## TG 64:10

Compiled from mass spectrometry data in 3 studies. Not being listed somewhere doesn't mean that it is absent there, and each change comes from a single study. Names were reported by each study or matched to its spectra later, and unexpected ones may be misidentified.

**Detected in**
Hep3B cells (Homo sapiens) | 1 study
inguinal adipose tissue (Mus musculus) | 1 study
perigonadal adipose tissue (Mus musculus) | 1 study

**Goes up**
oleic acid (24 h) vs basal medium, in wild-type PNPLA3 cells, in human Hep3B cells expressing wild-type PNPLA3: 2.4× (n=12)

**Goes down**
lauric acid-rich diet vs normal chow, both with vehicle, in plasma of female mice with experimental autoimmune encephalomyelitis: 2.7× (n=9)